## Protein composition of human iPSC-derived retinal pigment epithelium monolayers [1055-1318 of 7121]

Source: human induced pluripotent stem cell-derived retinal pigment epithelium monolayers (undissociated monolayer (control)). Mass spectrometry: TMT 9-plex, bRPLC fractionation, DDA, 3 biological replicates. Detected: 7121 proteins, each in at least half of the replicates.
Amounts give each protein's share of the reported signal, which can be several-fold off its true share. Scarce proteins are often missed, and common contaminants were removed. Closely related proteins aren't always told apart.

| rank | gene | name | abundance (ppm) |
| --- | --- | --- | --- |
| 1055 | ANK3 | Ankyrin-3 | 230 |
| 1056 | AGK | Acylglycerol kinase, mitochondrial | 230 |
| 1057 | CDC5L | Cell division cycle 5-like protein | 230 |
| 1058 | TPD52L2 | Tumor protein D54 | 230 |
| 1059 | TEX2 | Testis-expressed protein 2 | 230 |
| 1060 | PLIN3 | Perilipin-3 | 230 |
| 1061 | ECHDC3 | Enoyl-CoA hydratase domain-containing protein 3, mitochondrial | 230 |
| 1062 | EIF2S2 | Eukaryotic translation initiation factor 2 subunit 2 | 230 |
| 1063 | COL4A2 | Collagen alpha-2(IV) chain | 230 |
| 1064 | ECHDC1 | Ethylmalonyl-CoA decarboxylase | 230 |
| 1065 | CAPZA2 | F-actin-capping protein subunit alpha-2 | 230 |
| 1066 | EHD4 | EH domain-containing protein 4 | 230 |
| 1067 | ATXN2L | Ataxin-2-like protein | 230 |
| 1068 | DDX23 | Probable ATP-dependent RNA helicase DDX23 | 230 |
| 1069 | PCBP1 | Poly(rC)-binding protein 1 | 230 |
| 1070 | SEC22B | Vesicle-trafficking protein SEC22b | 230 |
| 1071 | RPL6 | Large ribosomal subunit protein eL6 | 230 |
| 1072 | OTUB1 | Ubiquitin thioesterase OTUB1 | 230 |
| 1073 | MLYCD | Malonyl-CoA decarboxylase, mitochondrial | 230 |
| 1074 | RDH11 | Retinol dehydrogenase 11 | 230 |
| 1075 | CCDC93 | Coiled-coil domain-containing protein 93 | 230 |
| 1076 | SMARCC2 | SWI/SNF complex subunit SMARCC2 | 230 |
| 1077 | NAGK | N-acetyl-D-glucosamine kinase | 230 |
| 1078 | SQOR | Sulfide:quinone oxidoreductase, mitochondrial | 230 |
| 1079 | STRAP | Serine-threonine kinase receptor-associated protein | 230 |
| 1080 | SCAMP1 | Secretory carrier-associated membrane protein 1 | 230 |
| 1081 | PRRC1 | Protein PRRC1 | 230 |
| 1082 | PDLIM3 | PDZ and LIM domain protein 3 | 230 |
| 1083 | IGFBP7 | Insulin-like growth factor-binding protein 7 | 230 |
| 1084 | HIBCH | 3-hydroxyisobutyryl-CoA hydrolase, mitochondrial | 230 |
| 1085 | RBM25 | RNA-binding protein 25 | 230 |
| 1086 | NUP210 | Nuclear pore membrane glycoprotein 210 | 230 |
| 1087 | UBE2V1 | Ubiquitin-conjugating enzyme E2 variant 1 | 230 |
| 1088 | RPL13 | Large ribosomal subunit protein eL13 | 230 |
| 1089 | S100A11 | Protein S100-A11 | 230 |
| 1090 | RCC2 | Protein RCC2 | 230 |
| 1091 | SFXN1 | Sideroflexin-1 | 230 |
| 1092 | MIA3 | Transport and Golgi organization protein 1 homolog | 230 |
| 1093 | MTX2 | Metaxin-2 | 230 |
| 1094 | COX4I1 | Cytochrome c oxidase subunit 4 isoform 1, mitochondrial | 230 |
| 1095 | CBX3 | Chromobox protein homolog 3 | 230 |
| 1096 | FARSB | Phenylalanine--tRNA ligase beta subunit | 230 |
| 1097 | MPST | 3-mercaptopyruvate sulfurtransferase | 230 |
| 1098 | ASMTL | Probable bifunctional dTTP/UTP pyrophosphatase/methyltransferase protein | 230 |
| 1099 | TMED7/TICAM2 | Transmembrane emp24 domain-containing protein 7 | 230 |
| 1100 | MET | Hepatocyte growth factor receptor | 230 |
| 1101 | UAP1L1 | UDP-N-acetylhexosamine pyrophosphorylase-like protein 1 | 220 |
| 1102 | FN1 | Fibronectin | 220 |
| 1103 | FUCA1 | Tissue alpha-L-fucosidase | 220 |
| 1104 | STMN1 | Stathmin | 220 |
| 1105 | TPT1 | Translationally-controlled tumor protein | 220 |
| 1106 | RRAGC | Ras-related GTP-binding protein C | 220 |
| 1107 | SEPTIN11 | Septin-11 | 220 |
| 1108 | MCCC1 | Methylcrotonoyl-CoA carboxylase subunit alpha, mitochondrial | 220 |
| 1109 | NIPSNAP3A | Protein NipSnap homolog 3A | 220 |
| 1110 | POLR2B | DNA-directed RNA polymerase II subunit RPB2 | 220 |
| 1111 | NUP98 | Nuclear pore complex protein Nup98-Nup96 | 220 |
| 1112 | QDPR | Dihydropteridine reductase | 220 |
| 1113 | CLIC6 | Chloride intracellular channel protein 6 | 220 |
| 1114 | PTK7 | Inactive tyrosine-protein kinase 7 | 220 |
| 1115 | OSBP | Oxysterol-binding protein 1 | 220 |
| 1116 | RAC1/RAC2 | Ras-related C3 botulinum toxin substrate 1 | 220 |
| 1117 | RANBP3 | Ran-binding protein 3 | 220 |
| 1118 | GBF1 | Golgi-specific brefeldin A-resistance guanine nucleotide exchange factor 1 | 220 |
| 1119 | ENOPH1 | Enolase-phosphatase E1 | 220 |
| 1120 | RPL10A | Large ribosomal subunit protein uL1 | 220 |
| 1121 | EPB41 | Protein 4.1 | 220 |
| 1122 | UBE2O | (E3-independent) E2 ubiquitin-conjugating enzyme | 220 |
| 1123 | NCCRP1 | F-box only protein 50 | 220 |
| 1124 | P4HA2 | Prolyl 4-hydroxylase subunit alpha-2 | 220 |
| 1125 | VPS26A | Vacuolar protein sorting-associated protein 26A | 220 |
| 1126 | CALM1 | Calmodulin | 220 |
| 1127 | RAB11B | Ras-related protein Rab-11B | 220 |
| 1128 | NSDHL | Sterol-4-alpha-carboxylate 3-dehydrogenase, decarboxylating | 220 |
| 1129 | C1R | Complement C1r subcomponent | 220 |
| 1130 | ME1 | NADP-dependent malic enzyme | 220 |
| 1131 | PCNA | Proliferating cell nuclear antigen | 220 |
| 1132 | G6PD | Glucose-6-phosphate 1-dehydrogenase | 220 |
| 1133 | PRPS1 | Ribose-phosphate pyrophosphokinase 1 | 220 |
| 1134 | EPS15L1 | Epidermal growth factor receptor substrate 15-like 1 | 220 |
| 1135 | ASS1 | Argininosuccinate synthase | 220 |
| 1136 | BAZ1B | Tyrosine-protein kinase BAZ1B | 220 |
| 1137 | PSME2 | Proteasome activator complex subunit 2 | 220 |
| 1138 | DCPS | m7GpppX diphosphatase | 220 |
| 1139 | RBM14 | RNA-binding protein 14 | 220 |
| 1140 | SAP18 | Histone deacetylase complex subunit SAP18 | 220 |
| 1141 | COPS4 | COP9 signalosome complex subunit 4 | 220 |
| 1142 | SLIT3 | Slit homolog 3 protein | 220 |
| 1143 | TFAM | Transcription factor A, mitochondrial | 220 |
| 1144 | ACP5 | Tartrate-resistant acid phosphatase type 5 | 220 |
| 1145 | PCM1 | Pericentriolar material 1 protein | 220 |
| 1146 | FBP2 | Fructose-1,6-bisphosphatase isozyme 2 | 220 |
| 1147 | HDAC2 | Histone deacetylase 2 | 220 |
| 1148 | ALDH18A1 | Delta-1-pyrroline-5-carboxylate synthase | 220 |
| 1149 | BTF3 | Transcription factor BTF3 | 220 |
| 1150 | EIF2A | Eukaryotic translation initiation factor 2A | 220 |
| 1151 | TGM2 | Protein-glutamine gamma-glutamyltransferase 2 | 220 |
| 1152 | FXR1 | RNA-binding protein FXR1 | 220 |
| 1153 | PPP2CA | Serine/threonine-protein phosphatase 2A catalytic subunit alpha isoform | 220 |
| 1154 | DNAJC8 | DnaJ homolog subfamily C member 8 | 220 |
| 1155 | SRSF6 | Serine/arginine-rich splicing factor 6 | 220 |
| 1156 | GLUL | Glutamine synthetase | 220 |
| 1157 | PSMA5 | Proteasome subunit alpha type-5 | 220 |
| 1158 | WFS1 | Wolframin | 210 |
| 1159 | PTGES3 | Prostaglandin E synthase 3 | 210 |
| 1160 | SPG21 | Maspardin | 210 |
| 1161 | SCIN | Scinderin | 210 |
| 1162 | UBXN4 | UBX domain-containing protein 4 | 210 |
| 1163 | AKR7A2 | Aflatoxin B1 aldehyde reductase member 2 | 210 |
| 1164 | RAB8A | Ras-related protein Rab-8A | 210 |
| 1165 | FKBP15 | FK506-binding protein 15 | 210 |
| 1166 | TSPAN6 | Tetraspanin-6 | 210 |
| 1167 | PPP1R21 | Protein phosphatase 1 regulatory subunit 21 | 210 |
| 1168 | H6PD | GDH/6PGL endoplasmic bifunctional protein | 210 |
| 1169 | RDH14 | Retinol dehydrogenase 14 | 210 |
| 1170 | ENPP2 | Autotaxin | 210 |
| 1171 | ERLIN1 | Erlin-1 | 210 |
| 1172 | SSBP1 | Single-stranded DNA-binding protein, mitochondrial | 210 |
| 1173 | RTRAF | RNA transcription, translation and transport factor protein | 210 |
| 1174 | PDCD4 | Programmed cell death protein 4 | 210 |
| 1175 | GFPT1 | Glutamine--fructose-6-phosphate aminotransferase [isomerizing] 1 | 210 |
| 1176 | STAT3 | Signal transducer and activator of transcription 3 | 210 |
| 1177 | NAXD | ATP-dependent (S)-NAD(P)H-hydrate dehydratase | 210 |
| 1178 | HCFC1 | Host cell factor 1 | 210 |
| 1179 | CEP170 | Centrosomal protein of 170 kDa | 210 |
| 1180 | BAIAP2 | BAR/IMD domain-containing adapter protein 2 | 210 |
| 1181 | ZZEF1 | Zinc finger ZZ-type and EF-hand domain-containing protein 1 | 210 |
| 1182 | LIPE | Hormone-sensitive lipase | 210 |
| 1183 | STAT1 | Signal transducer and activator of transcription 1-alpha/beta | 210 |
| 1184 | PSMA3 | Proteasome subunit alpha type-3 | 210 |
| 1185 | RPL30 | Large ribosomal subunit protein eL30 | 210 |
| 1186 | BZW1 | eIF5-mimic protein 2 | 210 |
| 1187 | CRYL1 | Lambda-crystallin homolog | 210 |
| 1188 | ADA | Adenosine deaminase | 210 |
| 1189 | RIDA | 2-iminobutanoate/2-iminopropanoate deaminase | 210 |
| 1190 | JUP | Junction plakoglobin | 210 |
| 1191 | OPTN | Optineurin | 210 |
| 1192 | TPM3 | Tropomyosin alpha-3 chain | 210 |
| 1193 | UQCRB | Cytochrome b-c1 complex subunit 7 | 210 |
| 1194 | DSTN | Destrin | 210 |
| 1195 | KLC1 | Kinesin light chain 1 | 210 |
| 1196 | RPS19 | Small ribosomal subunit protein eS19 | 210 |
| 1197 | MSH6 | DNA mismatch repair protein Msh6 | 210 |
| 1198 | IDE | Insulin-degrading enzyme | 210 |
| 1199 | UNC45A | Protein unc-45 homolog A | 210 |
| 1200 | MYL6 | Myosin light polypeptide 6 | 210 |
| 1201 | ITGB5 | Integrin beta-5 | 210 |
| 1202 | HOOK1 | Protein Hook homolog 1 | 210 |
| 1203 | NSUN2 | RNA cytosine C(5)-methyltransferase NSUN2 | 210 |
| 1204 | STT3B | Dolichyl-diphosphooligosaccharide--protein glycosyltransferase subunit STT3B | 210 |
| 1205 | UBE2I | SUMO-conjugating enzyme UBC9 | 210 |
| 1206 | FMC1/LUC7L2 | Protein FMC1 homolog | 210 |
| 1207 | SUGP2 | SURP and G-patch domain-containing protein 2 | 210 |
| 1208 | CTH | Cystathionine gamma-lyase | 210 |
| 1209 | UQCRFS1 | Cytochrome b-c1 complex subunit Rieske, mitochondrial | 210 |
| 1210 | IKBIP | Inhibitor of nuclear factor kappa-B kinase-interacting protein | 210 |
| 1211 | NUFIP2 | FMR1-interacting protein NUFIP2 | 210 |
| 1212 | SRM | Spermidine synthase | 210 |
| 1213 | HK2 | Hexokinase-2 | 210 |
| 1214 | BLVRA | Biliverdin reductase A | 210 |
| 1215 | PCMT1 | Protein-L-isoaspartate(D-aspartate) O-methyltransferase | 210 |
| 1216 | NDUFS3 | NADH dehydrogenase [ubiquinone] iron-sulfur protein 3, mitochondrial | 210 |
| 1217 | ATRN | Attractin | 210 |
| 1218 | FAF2 | FAS-associated factor 2 | 210 |
| 1219 | DHX29 | ATP-dependent RNA helicase DHX29 | 210 |
| 1220 | SNAP23 | Synaptosomal-associated protein 23 | 210 |
| 1221 | TAX1BP1 | Tax1-binding protein 1 | 200 |
| 1222 | GMPR2 | GMP reductase 2 | 200 |
| 1223 | PTGFRN | Prostaglandin F2 receptor negative regulator | 200 |
| 1224 | EIF4B | Eukaryotic translation initiation factor 4B | 200 |
| 1225 | PLCD1 | 1-phosphatidylinositol 4,5-bisphosphate phosphodiesterase delta-1 | 200 |
| 1226 | GJA1 | Gap junction alpha-1 protein | 200 |
| 1227 | H2AC18/H2AC14/H2AC12/… | Histone H2A type 2-A | 200 |
| 1228 | CASK | Peripheral plasma membrane protein CASK | 200 |
| 1229 | CTPS2 | CTP synthase 2 | 200 |
| 1230 | SLC25A12 | Electrogenic aspartate/glutamate antiporter SLC25A12, mitochondrial | 200 |
| 1231 | RANGAP1 | Ran GTPase-activating protein 1 | 200 |
| 1232 | SNTB2 | Beta-2-syntrophin | 200 |
| 1233 | CTSH | Pro-cathepsin H | 200 |
| 1234 | CTSV | Cathepsin L2 | 200 |
| 1235 | SF3A3 | Splicing factor 3A subunit 3 | 200 |
| 1236 | SPART | Spartin | 200 |
| 1237 | NRDC | Nardilysin | 200 |
| 1238 | ATP6V0D1 | V-type proton ATPase subunit d 1 | 200 |
| 1239 | CUL1 | Cullin-1 | 200 |
| 1240 | ALG5 | Dolichyl-phosphate beta-glucosyltransferase | 200 |
| 1241 | NAPRT | Nicotinate phosphoribosyltransferase | 200 |
| 1242 | COX6B1 | Cytochrome c oxidase subunit 6B1 | 200 |
| 1243 | PPP6C | Serine/threonine-protein phosphatase 6 catalytic subunit | 200 |
| 1244 | CD81 | CD81 antigen | 200 |
| 1245 | RNMT | mRNA cap guanine-N(7) methyltransferase | 200 |
| 1246 | RSU1 | Ras suppressor protein 1 | 200 |
| 1247 | TM9SF4 | Transmembrane 9 superfamily member 4 | 200 |
| 1248 | PFDN5 | Prefoldin subunit 5 | 200 |
| 1249 | CERT1 | Ceramide transfer protein | 200 |
| 1250 | NPNT | Nephronectin | 200 |
| 1251 | NOTCH2 | Neurogenic locus notch homolog protein 2 | 200 |
| 1252 | ANGPTL2 | Angiopoietin-related protein 2 | 200 |
| 1253 | PTPRF | Receptor-type tyrosine-protein phosphatase F | 200 |
| 1254 | RAB5B | Ras-related protein Rab-5B | 200 |
| 1255 | DYNLL1 | Dynein light chain 1, cytoplasmic | 200 |
| 1256 | FNDC3A | Fibronectin type-III domain-containing protein 3A | 200 |
| 1257 | ANXA11 | Annexin A11 | 200 |
| 1258 | PSMD10 | 26S proteasome non-ATPase regulatory subunit 10 | 200 |
| 1259 | PTGR2 | Prostaglandin reductase 2 | 200 |
| 1260 | ROCK2 | Rho-associated protein kinase 2 | 200 |
| 1261 | SRI | Sorcin | 200 |
| 1262 | ANXA3 | Annexin A3 | 200 |
| 1263 | TBCA | Tubulin-specific chaperone A | 200 |
| 1264 | TMED4 | Transmembrane emp24 domain-containing protein 4 | 200 |
| 1265 | APOL2 | Apolipoprotein L2 | 200 |
| 1266 | DNAJC11 | DnaJ homolog subfamily C member 11 | 200 |
| 1267 | MSH2 | DNA mismatch repair protein Msh2 | 200 |
| 1268 | TPP1 | Tripeptidyl-peptidase 1 | 200 |
| 1269 | RABGAP1 | Rab GTPase-activating protein 1 | 200 |
| 1270 | SSRP1 | FACT complex subunit SSRP1 | 200 |
| 1271 | PFAS | Phosphoribosylformylglycinamidine synthase | 200 |
| 1272 | RPS11 | Small ribosomal subunit protein uS17 | 200 |
| 1273 | RPS15A | Small ribosomal subunit protein uS8 | 200 |
| 1274 | OSBPL8 | Oxysterol-binding protein-related protein 8 | 200 |
| 1275 | SLC25A1 | Tricarboxylate transport protein, mitochondrial | 200 |
| 1276 | GCC2 | GRIP and coiled-coil domain-containing protein 2 | 200 |
| 1277 | KDM3B | Lysine-specific demethylase 3B | 200 |
| 1278 | STT3A | Dolichyl-diphosphooligosaccharide--protein glycosyltransferase subunit STT3A | 200 |
| 1279 | ACOX1 | Peroxisomal acyl-coenzyme A oxidase 1 | 200 |
| 1280 | RMDN1 | Regulator of microtubule dynamics protein 1 | 190 |
| 1281 | NT5DC1 | 5'-nucleotidase domain-containing protein 1 | 190 |
| 1282 | RAP1GDS1 | Rap1 GTPase-GDP dissociation stimulator 1 | 190 |
| 1283 | BDH2 | Dehydrogenase/reductase SDR family member 6 | 190 |
| 1284 | GSTO1 | Glutathione S-transferase omega-1 | 190 |
| 1285 | IMPA1 | Inositol monophosphatase 1 | 190 |
| 1286 | ACAD8 | Isobutyryl-CoA dehydrogenase, mitochondrial | 190 |
| 1287 | NUP155 | Nuclear pore complex protein Nup155 | 190 |
| 1288 | PTPN23 | Tyrosine-protein phosphatase non-receptor type 23 | 190 |
| 1289 | COTL1 | Coactosin-like protein | 190 |
| 1290 | GCSH | Glycine cleavage system H protein, mitochondrial | 190 |
| 1291 | AMPD2 | AMP deaminase 2 | 190 |
| 1292 | DNAJC10 | DnaJ homolog subfamily C member 10 | 190 |
| 1293 | ACIN1 | Apoptotic chromatin condensation inducer in the nucleus | 190 |
| 1294 | TRIM25 | E3 ubiquitin/ISG15 ligase TRIM25 | 190 |
| 1295 | PPFIBP2 | Liprin-beta-2 | 190 |
| 1296 | EIF5B | Eukaryotic translation initiation factor 5B | 190 |
| 1297 | DES | Desmin | 190 |
| 1298 | TM9SF2 | Transmembrane 9 superfamily member 2 | 190 |
| 1299 | STXBP2 | Syntaxin-binding protein 2 | 190 |
| 1300 | PSMB6 | Proteasome subunit beta type-6 | 190 |
| 1301 | ARPC5 | Actin-related protein 2/3 complex subunit 5 | 190 |
| 1302 | ITSN1 | Intersectin-1 | 190 |
| 1303 | SPATA20 | Spermatogenesis-associated protein 20 | 190 |
| 1304 | DDX21 | Nucleolar RNA helicase 2 | 190 |
| 1305 | DNPEP | Aspartyl aminopeptidase | 190 |
| 1306 | PDCD11 | Protein RRP5 homolog | 190 |
| 1307 | DDX6 | Probable ATP-dependent RNA helicase DDX6 | 190 |
| 1308 | ARMT1 | Damage-control phosphatase ARMT1 | 190 |
| 1309 | EIF3I | Eukaryotic translation initiation factor 3 subunit I | 190 |
| 1310 | PTPA | Serine/threonine-protein phosphatase 2A activator | 190 |
| 1311 | HMGN2 | Non-histone chromosomal protein HMG-17 | 190 |
| 1312 | GEMIN5 | Gem-associated protein 5 | 190 |
| 1313 | FAHD1 | Oxaloacetate tautomerase FAHD1, mitochondrial | 190 |
| 1314 | RAB13 | Ras-related protein Rab-13 | 190 |
| 1315 | ARL8B | ADP-ribosylation factor-like protein 8B | 190 |
| 1316 | NAT10 | RNA cytidine acetyltransferase | 190 |
| 1317 | NCK1 | SH2/SH3 adapter protein NCK1 | 190 |
| 1318 | GSPT1 | Eukaryotic peptide chain release factor GTP-binding subunit ERF3A | 190 |